## AHCYL1 Adenosylhomocysteinase like 1, Chlorocebus sabaeus

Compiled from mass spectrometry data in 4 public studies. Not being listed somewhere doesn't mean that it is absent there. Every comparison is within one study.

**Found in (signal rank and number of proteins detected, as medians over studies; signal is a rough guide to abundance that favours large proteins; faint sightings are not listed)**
Vero E6 cells | no. 1300 of 5100 (2 studies, 580 to 2000)
COS-7 cells | no. 2300 of 7900 (1 study)
Vero E6 cells (Chlorocebus sabaeus with Severe acute respiratory syndrome coronavirus 2) | no. 2000 of 4400 (3 studies, 560 to 2000)